Title: RL18, 60S ribosomal protein L18, Salmo salar [B5XCY0]

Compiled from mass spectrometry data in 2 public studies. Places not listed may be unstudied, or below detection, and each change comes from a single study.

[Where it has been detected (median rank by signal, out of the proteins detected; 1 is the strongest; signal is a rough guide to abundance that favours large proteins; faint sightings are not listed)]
  pituitary gland — rank 140 of 9400 (1 study)
  telencephalon — rank 590 of 9700 (1 study)
  skin mucus — rank 180 of 860 (1 study)
  optic tectum — rank 1400 of 9400 (1 study)
  cerebellum — rank 2300 of 9300 (1 study)
  medulla oblongata — rank 2900 of 9100 (1 study)